Title: Gallus gallus CDK5RAP3 (Uncharacterized protein)

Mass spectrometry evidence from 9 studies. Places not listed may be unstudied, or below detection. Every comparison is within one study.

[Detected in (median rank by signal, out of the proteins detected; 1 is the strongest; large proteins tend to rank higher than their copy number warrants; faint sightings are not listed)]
DT40 cells | no. 1600 of 5100 (2 studies, 1200 to 2000)
embryonic fibroblasts | no. 1100 of 2300 (1 study)
bursa of Fabricius (Gallus gallus with Reticuloendotheliosis virus) | no. 1700 of 5600 (1 study)
liver | no. 1900 of 5300 (1 study)
brain | no. 2100 of 6300 (1 study)
chondrogenic micromass culture | no. 2600 of 5900 (1 study)
midbrain | no. 3500 of 5800 (1 study)

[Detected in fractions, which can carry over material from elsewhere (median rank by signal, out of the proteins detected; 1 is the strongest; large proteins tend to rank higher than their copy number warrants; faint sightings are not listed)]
DT40 cells, chromatin | no. 1200 of 4200 (1 study)

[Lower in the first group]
chondrogenic micromass cultures from chicken embryonic limb bud chondroprogenitor cells | day 6 vs day 1 of chondrogenic culture | 1.8× (n=3)

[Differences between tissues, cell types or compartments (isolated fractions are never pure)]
Gallus gallus embryo cells | migrasomes (collagen) vs cell body | 1.4× lower (n=3)
Gallus gallus embryo cells | migrasomes (trypsin) vs cell body | 1.6× lower (n=2)